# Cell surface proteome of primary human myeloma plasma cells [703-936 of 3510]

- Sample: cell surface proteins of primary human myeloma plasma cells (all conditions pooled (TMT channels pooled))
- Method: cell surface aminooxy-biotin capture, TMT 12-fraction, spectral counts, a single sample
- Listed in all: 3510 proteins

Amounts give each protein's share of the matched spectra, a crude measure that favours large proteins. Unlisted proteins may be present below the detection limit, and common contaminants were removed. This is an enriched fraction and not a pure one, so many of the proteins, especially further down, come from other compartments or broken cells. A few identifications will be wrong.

MYO9B (Unconventional myosin-IXb): 0.033%; MET (Hepatocyte growth factor receptor): 0.033%; SLC4A10 (Sodium-driven chloride bicarbonate exchanger): 0.033%; PFKM (ATP-dependent 6-phosphofructokinase, muscle type): 0.033%; DDR2 (Discoidin domain-containing receptor 2): 0.033%; TMX3 (Protein disulfide-isomerase TMX3): 0.033%; GPR108 (Protein GPR108): 0.033%; GOT2 (Aspartate aminotransferase, mitochondrial): 0.033%; RAPGEF6 (Rap guanine nucleotide exchange factor 6): 0.033%; PHGDH (D-3-phosphoglycerate dehydrogenase): 0.033%; GLUD1 (Glutamate dehydrogenase 1, mitochondrial): 0.033%; EPB41L1 (Band 4.1-like protein 1): 0.033%; TRAP1 (Heat shock protein 75 kDa, mitochondrial): 0.033%; LGALS1 (Galectin-1): 0.033%; RALGPS2 (Ras-specific guanine nucleotide-releasing factor RalGPS2): 0.033%; FAM114A2 (Protein FAM114A2): 0.033%; SLC5A3 (Sodium/myo-inositol cotransporter): 0.031%; RAC2 (Ras-related C3 botulinum toxin substrate 2): 0.031%; CD40 (Tumor necrosis factor receptor superfamily member 5): 0.031%; SEC61A1 (Protein transport protein Sec61 subunit alpha isoform 1): 0.031%; C16orf54 (Transmembrane protein C16orf54): 0.031%; BRD4 (Bromodomain-containing protein 4): 0.031%.
ANO5 (Anoctamin-5): 0.031%; INPP5D (Phosphatidylinositol 3,4,5-trisphosphate 5-phosphatase 1): 0.031%; TAOK1 (Serine/threonine-protein kinase TAO1): 0.031%; ANO9 (Anoctamin-9): 0.031%; ACAD9 (Complex I assembly factor ACAD9, mitochondrial): 0.031%; HBB (Hemoglobin subunit beta): 0.031%; IPO4 (Importin-4): 0.031%; TMEM214 (Transmembrane protein 214): 0.031%; SERPINB5 (Serpin B5): 0.031%; SSR1 (Translocon-associated protein subunit alpha): 0.031%; PLXNB1 (Plexin-B1): 0.031%; ESYT2 (Extended synaptotagmin-2): 0.031%; CCDC88C (Protein Daple): 0.031%; PDXDC1 (Pyridoxal-dependent decarboxylase domain-containing protein 1): 0.031%; ATP2B1 (Plasma membrane calcium-transporting ATPase 1): 0.031%; PSMD2 (26S proteasome non-ATPase regulatory subunit 2): 0.031%; EIF4G2 (Eukaryotic translation initiation factor 4 gamma 2): 0.031%; TM9SF2 (Transmembrane 9 superfamily member 2): 0.031%; LDHA (L-lactate dehydrogenase A chain): 0.031%; SERPINB1 (Leukocyte elastase inhibitor): 0.031%; LAMC1 (Laminin subunit gamma-1): 0.031%; EXOC5 (Exocyst complex component 5): 0.031%.
KHSRP (Far upstream element-binding protein 2): 0.031%; FGA (Fibrinogen alpha chain): 0.031%; HLA-DRA (HLA class II histocompatibility antigen, DR alpha chain): 0.031%; MME (Neprilysin): 0.031%; SERPINA1 (Alpha-1-antitrypsin): 0.031%; NECTIN1 (Nectin-1): 0.031%; YARS1 (Tyrosine--tRNA ligase, cytoplasmic): 0.031%; SLAMF6 (SLAM family member 6): 0.031%; LTN1 (E3 ubiquitin-protein ligase listerin): 0.031%; MAN2B1 (Lysosomal alpha-mannosidase): 0.031%; RNF149 (E3 ubiquitin-protein ligase RNF149): 0.031%; CDH2 (Cadherin-2): 0.031%; NLGN4X (Neuroligin-4, X-linked): 0.031%; DGLUCY (D-glutamate cyclase, mitochondrial): 0.031%; SLC12A7 (Solute carrier family 12 member 7): 0.031%; RPS3A (Small ribosomal subunit protein eS1): 0.031%; FGD4 (FYVE, RhoGEF and PH domain-containing protein 4): 0.03%; TRIP12 (E3 ubiquitin-protein ligase TRIP12): 0.03%; PKN1 (Serine/threonine-protein kinase N1): 0.03%; MTHFD1L (Monofunctional C1-tetrahydrofolate synthase, mitochondrial): 0.03%; PSMD1 (26S proteasome non-ATPase regulatory subunit 1): 0.03%; COG4 (Conserved oligomeric Golgi complex subunit 4): 0.03%.
PLAA (Phospholipase A-2-activating protein): 0.03%; SRRM2 (Serine/arginine repetitive matrix protein 2): 0.03%; NAPA (Alpha-soluble NSF attachment protein): 0.03%; SLC25A12 (Electrogenic aspartate/glutamate antiporter SLC25A12, mitochondrial): 0.03%; SF3B1 (Splicing factor 3B subunit 1): 0.03%; GDI2 (Rab GDP dissociation inhibitor beta): 0.03%; SFPQ (Splicing factor, proline- and glutamine-rich): 0.03%; CNOT1 (CCR4-NOT transcription complex subunit 1): 0.03%; PIGO (GPI ethanolamine phosphate transferase 3, catalytic subunit): 0.03%; TNS3 (Tensin-3): 0.03%; CAP1 (Adenylyl cyclase-associated protein 1): 0.03%; PYGB (Glycogen phosphorylase, brain form): 0.03%; SNX2 (Sorting nexin-2): 0.03%; HSPH1 (Heat shock protein 105 kDa): 0.03%; BTK (Tyrosine-protein kinase BTK): 0.03%; KRIT1 (Krev interaction trapped protein 1): 0.03%; NRP2 (Neuropilin-2): 0.03%; SNAP23 (Synaptosomal-associated protein 23): 0.03%; GSTP1 (Glutathione S-transferase P): 0.03%; HP (Haptoglobin): 0.03%; GP5 (Platelet glycoprotein V): 0.03%; RPS2 (Small ribosomal subunit protein uS5): 0.03%.
FAS (Tumor necrosis factor receptor superfamily member 6): 0.03%; SELP (P-selectin): 0.03%; SCARB1 (Scavenger receptor class B member 1): 0.03%; TAP2 (Antigen peptide transporter 2): 0.03%; SLC2A1 (Solute carrier family 2, facilitated glucose transporter member 1): 0.03%; MGAT5 (Alpha-1,6-mannosylglycoprotein 6-beta-N-acetylglucosaminyltransferase A): 0.03%; ADGRG5 (Adhesion G-protein coupled receptor G5): 0.03%; MILR1 (Allergin-1): 0.03%; TNFRSF17 (Tumor necrosis factor receptor superfamily member 17): 0.03%; AFDN (Afadin): 0.03%; CCT4 (T-complex protein 1 subunit delta): 0.03%; TKFC (Triokinase/FMN cyclase): 0.03%; IDH3B (Isocitrate dehydrogenase [NAD] subunit beta, mitochondrial): 0.03%; SLC39A6 (Zinc transporter ZIP6): 0.03%; CD36 (Platelet glycoprotein 4): 0.03%; YWHAZ (14-3-3 protein zeta/delta): 0.03%; FAM234B (Protein FAM234B): 0.03%; MAN1A2 (Mannosyl-oligosaccharide 1,2-alpha-mannosidase IB): 0.03%; SYNCRIP (Heterogeneous nuclear ribonucleoprotein Q): 0.03%; ATP6V1A (V-type proton ATPase catalytic subunit A): 0.03%; NAMPT (Nicotinamide phosphoribosyltransferase): 0.03%; HSPA13 (Heat shock 70 kDa protein 13): 0.03%.
TYMP (Thymidine phosphorylase): 0.03%; FAM171B (Protein FAM171B): 0.03%; TM9SF4 (Transmembrane 9 superfamily member 4): 0.03%; LRRC59 (Leucine-rich repeat-containing protein 59): 0.03%; EXOC8 (Exocyst complex component 8): 0.028%; IGFLR1 (IGF-like family receptor 1): 0.028%; LIME1 (Lck-interacting transmembrane adapter 1): 0.028%; EIF3C (Eukaryotic translation initiation factor 3 subunit C): 0.028%; NCLN (BOS complex subunit NCLN): 0.028%; RAB14 (Ras-related protein Rab-14): 0.028%; M6PR (Cation-dependent mannose-6-phosphate receptor): 0.028%; ETFA (Electron transfer flavoprotein subunit alpha, mitochondrial): 0.028%; ARG1 (Arginase-1): 0.028%; TM9SF1 (Transmembrane 9 superfamily member 1): 0.028%; VWF (von Willebrand factor): 0.028%; RPS4X (Small ribosomal subunit protein eS4, X isoform): 0.028%; LTA4H (Leukotriene A-4 hydrolase): 0.028%; STAT2 (Signal transducer and activator of transcription 2): 0.028%; NECTIN3 (Nectin-3): 0.028%; PTPRS (Receptor-type tyrosine-protein phosphatase S): 0.028%; SLC16A1 (Monocarboxylate transporter 1): 0.028%; WASF2 (Actin-binding protein WASF2): 0.028%.
HSD17B10 (3-hydroxyacyl-CoA dehydrogenase type-2): 0.028%; CLCN3 (H(+)/Cl(-) exchange transporter 3): 0.028%; PTPN1 (Tyrosine-protein phosphatase non-receptor type 1): 0.028%; NPC1 (NPC intracellular cholesterol transporter 1): 0.028%; BZW2 (eIF5-mimic protein 1): 0.028%; TRIM29 (Tripartite motif-containing protein 29): 0.028%; PCK2 (Phosphoenolpyruvate carboxykinase [GTP], mitochondrial): 0.028%; INPP4A (Inositol polyphosphate-4-phosphatase type I A): 0.028%; RAP1A (Ras-related protein Rap-1A): 0.028%; TMED4 (Transmembrane emp24 domain-containing protein 4): 0.028%; TBC1D24 (TBC1 domain family member 24): 0.028%; MTMR12 (Myotubularin-related protein 12): 0.028%; CDK5RAP3 (CDK5 regulatory subunit-associated protein 3): 0.028%; TMEM63A (Mechanosensitive cation channel TMEM63A): 0.028%; ILVBL (2-hydroxyacyl-CoA lyase 2): 0.028%; MCM3 (DNA replication licensing factor MCM3): 0.028%; RPL5 (Large ribosomal subunit protein uL18): 0.028%; LLGL1 (Lethal(2) giant larvae protein homolog 1): 0.028%; ABCA5 (Cholesterol transporter ABCA5): 0.028%; ERGIC3 (Endoplasmic reticulum-Golgi intermediate compartment protein 3): 0.028%; ACBD3 (Golgi resident protein GCP60): 0.028%; PABPC4 (Polyadenylate-binding protein 4): 0.028%.
PREP (Prolyl endopeptidase): 0.028%; GPD2 (Glycerol-3-phosphate dehydrogenase, mitochondrial): 0.028%; VCL (Vinculin): 0.028%; RPL4 (Large ribosomal subunit protein uL4): 0.028%; H2BC26 (Histone H2B type 3-B): 0.028%; ALG2 (Alpha-1,3/1,6-mannosyltransferase ALG2): 0.027%; RNH1 (Ribonuclease inhibitor): 0.027%; SEC14L1 (SEC14-like protein 1): 0.027%; ZDHHC5 (Palmitoyltransferase ZDHHC5): 0.027%; VDAC1 (Non-selective voltage-gated ion channel VDAC1): 0.027%; PIP4K2B (Phosphatidylinositol 5-phosphate 4-kinase type-2 beta): 0.027%; APMAP (Adipocyte plasma membrane-associated protein): 0.027%; SLC25A4 (ADP/ATP translocase 1): 0.027%; IGLC2 (Ig lambda-2 chain C regions): 0.027%; YIPF3 (Protein YIPF3): 0.027%; CBR1 (Carbonyl reductase [NADPH] 1): 0.027%; SRSF4 (Serine/arginine-rich splicing factor 4): 0.027%; HPX (Hemopexin): 0.027%; CD96 (T-cell surface protein tactile): 0.027%; CLU (Clusterin): 0.027%; ABHD16A (Phosphatidylserine lipase ABHD16A): 0.027%; SELL (L-selectin): 0.027%.
PDHB (Pyruvate dehydrogenase E1 component subunit beta, mitochondrial): 0.027%; MELTF (Melanotransferrin): 0.027%; KIF5B (Kinesin-1 heavy chain): 0.027%; CSK (Tyrosine-protein kinase CSK): 0.027%; TRIM28 (Transcription intermediary factor 1-beta): 0.027%; DCBLD2 (Discoidin, CUB and LCCL domain-containing protein 2): 0.027%; RCC2 (Protein RCC2): 0.027%; SAMHD1 (Deoxynucleoside triphosphate triphosphohydrolase SAMHD1): 0.027%; TNFRSF10A (Tumor necrosis factor receptor superfamily member 10A): 0.027%; GNAI3 (Guanine nucleotide-binding protein G(i) subunit alpha-3): 0.027%; HLA-DRB1 (HLA class II histocompatibility antigen, DRB1 beta chain): 0.027%; PTCH1 (Protein patched homolog 1): 0.027%; ALPL (Alkaline phosphatase, tissue-nonspecific isozyme): 0.027%; EFCAB14 (EF-hand calcium-binding domain-containing protein 14): 0.027%; PLCD1 (1-phosphatidylinositol 4,5-bisphosphate phosphodiesterase delta-1): 0.027%; ADAM15 (Disintegrin and metalloproteinase domain-containing protein 15): 0.027%; RABL6 (Rab-like protein 6): 0.027%; PRRT3 (Proline-rich transmembrane protein 3): 0.027%; CACTIN (Splicing factor Cactin): 0.027%; CLASP2 (CLIP-associating protein 2): 0.027%; DNAJC13 (DnaJ homolog subfamily C member 13): 0.027%; RASA1 (Ras GTPase-activating protein 1): 0.027%.
ANXA8 (Annexin A8): 0.027%; ARHGAP25 (Rho GTPase-activating protein 25): 0.027%; HTT (Huntingtin): 0.027%; PAICS (Bifunctional phosphoribosylaminoimidazole carboxylase/phosphoribosylaminoimidazole succinocarboxamide synthetase): 0.027%; GAA (Lysosomal alpha-glucosidase): 0.027%; UBE4A (Ubiquitin conjugation factor E4 A): 0.027%; SLC25A24 (Mitochondrial adenyl nucleotide antiporter SLC25A24): 0.027%; CELSR2 (Cadherin EGF LAG seven-pass G-type receptor 2): 0.027%; TBL2 (Transducin beta-like protein 2): 0.027%; ABCB6 (ATP-binding cassette sub-family B member 6): 0.027%; SDF4 (45 kDa calcium-binding protein): 0.027%; IRF4 (Interferon regulatory factor 4): 0.027%; HNRNPA2B1 (Heterogeneous nuclear ribonucleoproteins A2/B1): 0.027%; LAG3 (Lymphocyte activation gene 3 protein): 0.025%; MZB1 (Marginal zone B- and B1-cell-specific protein): 0.025%; ZMPSTE24 (CAAX prenyl protease 1 homolog): 0.025%; ATP5F1C (ATP synthase F(1) complex subunit gamma, mitochondrial): 0.025%; PRKCA (Protein kinase C alpha type): 0.025%; CNPY3 (Protein canopy homolog 3): 0.025%; GGCT (Gamma-glutamylcyclotransferase): 0.025%; RAB5A (Ras-related protein Rab-5A): 0.025%; MAGT1 (Dolichyl-diphosphooligosaccharide--protein glycosyltransferase subunit MAGT1): 0.025%.
SFXN1 (Sideroflexin-1): 0.025%; TECR (Very-long-chain enoyl-CoA reductase): 0.025%; SLCO3A1 (Solute carrier organic anion transporter family member 3A1): 0.025%; GGT5 (Glutathione hydrolase 5 proenzyme): 0.025%; EPCAM (Epithelial cell adhesion molecule): 0.025%; PSD4 (PH and SEC7 domain-containing protein 4): 0.025%; IFNGR1 (Interferon gamma receptor 1): 0.025%; RPLP0 (Large ribosomal subunit protein uL10): 0.025%; AP2M1 (AP-2 complex subunit mu): 0.025%; PCDHGC3 (Protocadherin gamma-C3): 0.025%; PHB1 (Prohibitin 1): 0.025%; UQCRC1 (Cytochrome b-c1 complex subunit 1, mitochondrial): 0.025%; CXADR (Coxsackievirus and adenovirus receptor): 0.025%; AGK (Acylglycerol kinase, mitochondrial): 0.025%.